**VIT_01s0011g00540 – Band 7 domain-containing protein in Vitis vinifera**

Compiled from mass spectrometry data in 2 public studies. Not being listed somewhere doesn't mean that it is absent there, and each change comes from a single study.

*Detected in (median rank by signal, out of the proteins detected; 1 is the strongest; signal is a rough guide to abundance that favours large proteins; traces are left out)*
- leaf petiole	rank 470 of 3900 (1 study)
- leaf petiole (Vitis vinifera with Grapevine red blotch virus)	rank 500 of 4000 (1 study)
- berry skin (Vitis vinifera with Vitis labrusca)	rank 270 of 820 (1 study)
- berry skin	rank 450 of 1000 (1 study)
- berry skin (Vitis vinifera with Vitis berlandieri with Vitis riparia)	rank 570 of 1000 (1 study)